## ACO1 (Aconitate hydratase, mitochondrial), Candida albicans

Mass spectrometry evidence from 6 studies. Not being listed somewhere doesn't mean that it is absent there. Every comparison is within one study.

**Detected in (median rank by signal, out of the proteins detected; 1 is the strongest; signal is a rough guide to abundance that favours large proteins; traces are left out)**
cultured cells — rank 78 of 3600 (3 studies, 38 to 110)
bone marrow-derived macrophages (Mus musculus with Candida albicans) — rank 160 of 9300 (1 study)

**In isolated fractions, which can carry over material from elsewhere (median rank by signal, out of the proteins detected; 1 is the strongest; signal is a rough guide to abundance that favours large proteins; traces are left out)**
cultured cells, mitochondria — rank 7 of 2000 (1 study)
biofilm, extracellular vesicles — rank 100 of 400 (1 study)

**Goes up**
Spider medium vs YNB minimal medium, in Candida albicans SC5314 cells: 1.7-fold (n=4)

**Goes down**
Lee medium vs YNB minimal medium, in Candida albicans SC5314 cells: 2.3-fold (n=4)